Title: Sodium- and chloride-dependent glycine transporter 1 (Slc6a9) in Mus musculus

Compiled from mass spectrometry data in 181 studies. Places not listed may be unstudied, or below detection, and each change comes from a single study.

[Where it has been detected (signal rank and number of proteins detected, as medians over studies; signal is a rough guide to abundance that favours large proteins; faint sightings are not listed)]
* brainstem; #470 of 5000 (2 studies, 370 to 580)
* hypothalamus; #790 of 6000 (7 studies, 440 to 1100)
* spinal cord; #620 of 3300 (5 studies, 320 to 1300)
* neural retina; #1100 of 6200 (2 studies, 530 to 1800)
* retina; #990 of 4400 (13 studies, middle half 780 to 1300)
* ventral tegmental area; #1000 of 3200 (1 study)
* circle of Willis; #1100 of 4000 (1 study)
* cerebellum; #1100 of 3600 (11 studies, middle half 640 to 1500)
* thalamus; #1400 of 5200 (2 studies, 940 to 1800)
* pancreas; #1800 of 7400 (2 studies, 1600 to 2100)
* corpus callosum; #1600 of 5100 (2 studies, 1600 to 1700)
* hepatoma cells; #2200 of 8600 (1 study)
* cortex; #1800 of 5400 (2 studies, 780 to 2700)
* cerebral microvessels; #1200 of 2300 (1 study)
* brain; #2000 of 5800 (30 studies, middle half 1300 to 2400)
* primary neurons; #2600 of 9200 (1 study)
* cerebral cortex; #2300 of 6500 (8 studies, middle half 1700 to 3600)
* hippocampus; #2100 of 5100 (24 studies, middle half 1800 to 2900)
* MII oocytes; #2100 of 5200 (2 studies, 1700 to 2500)
* astrocytes; #2500 of 6800 (2 studies, 1100 to 3900)
* late 2-cell embryo; #2300 of 5200 (2 studies, 2200 to 2400)
* hippocampal neurons; #2800 of 8000 (1 study)
* midbrain; #2300 of 5100 (1 study)
* late 1-cell embryo; #2300 of 5200 (2 studies, 2100 to 2600)
* mixed forebrain culture; #1900 of 3300 (1 study)
* forebrain; #2900 of 7600 (1 study)
* striatum; #2700 of 5400 (6 studies, 2100 to 3600)
* spinal cord stem cell cultures; #2600 of 4900 (1 study)
* nucleus accumbens; #2800 of 5400 (1 study)
* oocytes; #2400 of 3700 (1 study)
* brain endothelial cells; #3000 of 5500 (3 studies, 2500 to 3600)
* pancreatic cancer cells; #3600 of 7100 (1 study)
* Neuro-2a cells; #4000 of 7200 (2 studies, 3900 to 4100)
* mini-oocytes; #3700 of 6000 (1 study)
* hepatocytes; #4100 of 7100 (2 studies, 3300 to 4900)
* liver; #3800 of 5700 (3 studies, 2700 to 5000)
* prefrontal cortex; #4100 of 6300 (2 studies, 3800 to 4300)
* cortical neurons; #4600 of 7700 (2 studies, 4400 to 4800)
* microglia; #4600 of 7400 (3 studies, 4200 to 5700)
* lung; #5300 of 9700 (1 study)
* kidney; #4800 of 8200 (2 studies, 4000 to 5700)
* embryonic fibroblasts; #4700 of 7500 (4 studies, 2700 to 5400)
* mast cells; #4400 of 6600 (1 study)
* fibroblasts; #4300 of 6400 (2 studies, 3300 to 5400)
* IMG microglial cells; #5000 of 7700 (2 studies, 4700 to 5300)
* ML-1 cells; #4900 of 7100 (1 study)
* spinal cord macrophages; #5700 of 8400 (1 study)

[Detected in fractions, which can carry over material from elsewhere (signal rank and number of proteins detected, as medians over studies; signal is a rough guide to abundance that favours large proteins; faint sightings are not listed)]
* M1 myeloid leukemia cells, cell surface; #150 of 800 (1 study)
* retina, membranes; #280 of 2600 (2 studies, 170 to 400)
* brain and spinal cord, myelin; #430 of 4400 (1 study)
* striatum, synaptic membranes; #530 of 2400 (1 study)
* E0771 LM2 cells, plasma membrane; #660 of 3300 (1 study)
* brain, mitochondria; #500 of 1900 (1 study)
* spinal cord, insoluble fraction; #750 of 3800 (1 study)
* brain, extracellular vesicles; #750 of 3700 (1 study)
* brain, membranes; #900 of 3900 (3 studies, 850 to 960)
* striatum, synaptosomes; #1600 of 7800 (1 study)
* inferior colliculus, synaptosome-enriched P2 fraction; #1400 of 4700 (1 study)
* hippocampus, synaptosomes; #2200 of 8100 (1 study)
* cerebral cortex, synaptosomes; #2400 of 8100 (1 study)

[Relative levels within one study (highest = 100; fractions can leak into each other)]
* brain 100, liver 19, kidney 18
* late 2-cell embryo 100, 4-cell embryo 94, late 1-cell embryo 76, MII oocytes 76, down to morula 43
* cerebellum 100, cerebral cortex 25, hippocampus 24
* brain 100, liver 17, kidney 16
* brain 100
* dorsal spinal cord 100, paw skin 1, dorsal root ganglion 1
* fractions of 4T1 cells: small extracellular vesicles 100, 2800 g pellet 67, large extracellular vesicles 61, motile vesicles 36, down to blebbisomes 24

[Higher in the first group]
* 4 weeks vs 1 week of age — brain of C57BL/6J mice — 1.9x (n=9)
* wild-type C. rodentium-attached cells (6 dpi) vs uninfected — EpCAM+ colonic epithelial cells sorted from distal colon of C57BL/6 mice — 1.9x (n=3)
* CRM12 C. rodentium-attached cells (6 dpi) vs uninfected — EpCAM+ colonic epithelial cells sorted from distal colon of C57BL/6 mice — 1.9x (n=3)
* Usp30 knockout vs wild type, IL-2 maintained — in vitro activated cytotoxic T lymphocytes from mouse, maintained in IL-2 — 2.8x (n=4)
* Usp30 knockout vs wild type, both restimulated with anti-CD3 for 4.5 h — in vitro activated cytotoxic T lymphocytes from mouse, maintained in IL-2 — 2x (n=4)
* Usp30 knockout vs wild type, both restimulated with anti-CD3 for 4.5 h plus cycloheximide — in vitro activated cytotoxic T lymphocytes from mouse, maintained in IL-2 — 1.9x (n=4)
* Ctu1 knockout vs control, both with 50 nM rapamycin — mouse EPP2 pancreatic cancer cells with doxycycline-induced Cas9 — 3x (n=5)
* Elp3 knockout vs control, both with 50 nM rapamycin — mouse EPP2 pancreatic cancer cells with doxycycline-induced Cas9 — 3.5x (n=5)
* 6-AN/Cys@ZIF-8 (24 h) vs untreated — mouse Hepa1-6 hepatoma cells — 3.3x (n=4)
* LPS (24 h) vs untreated, in wild type cells — immortalized adult-derived mouse microglial (IMG) cells — 2.5x (n=3)
* LPS (24 h) vs untreated, in Kdm5b knockout cells — immortalized adult-derived mouse microglial (IMG) cells — 2.5x (n=3)
* Slc33a1 knockout with empty vector vs Slc33a1 cDNA add-back — Slc33a1 knockout KPK mouse lung cancer cells — 1.8x (n=3)
* hepatocyte-specific Atg7 knockout vs control — cytoplasmic fraction of livers from 3-month-old C57BL/6 mice — 5.3x
* C26 tumour-bearing cachexia vs PBS control, both vehicle-treated — liver of adult male CD2F1 mice — quantified only in cachexia vehicle (n=4)
* bleomycin (21 days) vs PBS, in wild type — lung of adult C57BL/6J mice — 3x (n=3)
* osmotic stress (sucrose 450 mosm/L, 24 h) vs control medium, both mock transfected — mouse embryonic fibroblast (MEF) cells — 6.7x (n=5)
* osmotic stress (sucrose 450 mosm/L, 24 h) vs control medium, both Bpgm knockdown — mouse embryonic fibroblast (MEF) cells — 5x (n=5)
* tirapazamine-resistant subline (kept in 5 µM tirapazamine) vs parental line — mouse MH22a hepatoma cells — 1.4x (n=3)
* IFN-γ activation vs resting — phagosomes isolated from RAW264.7 mouse macrophages — quantified only in IFN-γ (n=3)

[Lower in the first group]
* adenine-induced chronic kidney disease vs control diet, both vehicle-treated — tibial bone marrow of adult male C57BL/6JCrl mice — 2.6x (n=5)
* CDAHFD vs regular chow — liver of mice — 1.5x (n=6)
* p62 T352A knock-in vs p62 wild type, both with hepatocyte Atg7 knockout — cytoplasmic fraction of livers from 3-month-old C57BL/6 mice — 4.8x
* Adh5 knockout vs wild type, both bleomycin-treated — lung of adult C57BL/6J mice — 2.4x (n=3)
* GCN2iB vs DMSO, in normal arginine medium — mouse MBEC4 brain microvascular endothelial cells — 2.6x (n=3)
* GCN2iB vs DMSO, in low arginine medium — mouse MBEC4 brain microvascular endothelial cells — 2.5x (n=3)
* Erk1 R84H vs wild-type Erk1, day 3 — NIH3T3 mouse fibroblast stable clones expressing human Erk1 — 1.8x (n=3)
* 4 weeks vs 1 week of age — spleen of C57BL/6J mice — 2.9x (n=10)

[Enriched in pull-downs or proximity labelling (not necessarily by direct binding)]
* astrocyte TurboID endfoot pull-down vs tdTomato control pull-down, both PBS-injected — streptavidin pull-downs of biotinylated proteins from isolated cortical blood vessels of adult mice with astrocyte-specific AAV expression — quantified only in TurboID PBS (n=3)
* astrocyte TurboID endfoot pull-down vs tdTomato control pull-down, both LPS-injected — streptavidin pull-downs of biotinylated proteins from isolated cortical blood vessels of adult mice with astrocyte-specific AAV expression — quantified only in TurboID LPS (n=3)
* photosensitizer compound 2 vs control compound — cerebellum homogenates of 5-week-old mice — 3.2x (n=3)
* PSD95-TurboID in stratum oriens vs control TurboID — biotinylated proteins captured from hippocampal CA1 of mice — 2.5x (n=4)
* anti-DDX41 pull-down from wild-type vs IgG control pull-down — anti-DDX41 or IgG immunoprecipitates from mouse retina — 2.1x (n=4)

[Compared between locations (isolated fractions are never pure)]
* MoVes vs small EVs — extracellular vesicles from mouse 4T1 breast cancer cells — 2.5x lower (n=3)
* MoVes vs large EVs — extracellular vesicles from mouse 4T1 breast cancer cells — 2x lower (n=3)
* brain capillary fraction vs whole brain lysate — Mus musculus — 2.2x lower (n=4)
* isolated brain endothelial cells vs full brain tissue — Mus musculus — 4.4x lower (n=4)
* dorsal spinal cord vs dorsal root ganglia — Mus musculus — 90x higher (n=6)
* kidney vs brain — Mus musculus — 5.7x lower (n=2)
* kidney vs brain — Mus musculus — 6.2x lower (n=2)
* liver vs brain — Mus musculus — 5.1x lower (n=2)
* liver vs brain — Mus musculus — 6x lower (n=2)
* exosomes vs parental cell lysate — Mus musculus T-cell blasts — quantified only in CD4 exosomes (n=3)
* TIS vs parental cell lysate — Mus musculus T-cell blasts — 29x higher (n=3)
* exosomes vs parental cell lysate — Mus musculus T-cell blasts — 17x higher (n=3)

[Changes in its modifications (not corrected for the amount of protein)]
* S684 phosphorylation (P28571): HBSS starvation (1 h) vs fed DMEM, in ULK1-re-expressing cells — ULK1/ULK2 double knockout mouse embryonic fibroblasts — 2.4x higher (n=5)